**CERS2 (Ceramide synthase 2), Sus scrofa [A0A286ZR11]**

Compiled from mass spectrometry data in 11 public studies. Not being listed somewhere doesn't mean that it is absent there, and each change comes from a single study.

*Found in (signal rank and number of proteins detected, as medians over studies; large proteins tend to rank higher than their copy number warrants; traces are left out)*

* pancreatic ductal organoids [rank 1000 of 8300 (1 study)]
* liver [rank 1000 of 3700 (2 studies, 980 to 1100)]
* pancreas [rank 1800 of 6500 (2 studies, 1600 to 2000)]
* duodenum [rank 1300 of 3500 (1 study)]
* lung [rank 1900 of 6100 (1 study)]
* anterior pituitary cells [rank 2200 of 6400 (1 study)]
* breast [rank 1500 of 2200 (1 study)]
* kidney [rank 1900 of 3300 (1 study)]
* distal colon [rank 2000 of 3200 (1 study)]
* proximal colon [rank 2400 of 3500 (1 study)]
* lung [rank 2900 of 4600 (1 study)]

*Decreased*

* lung biopsies of anaesthetised Yorkshire pigs | endpoint after lavage and harmful ventilation vs before injury | 2.7x (n=2)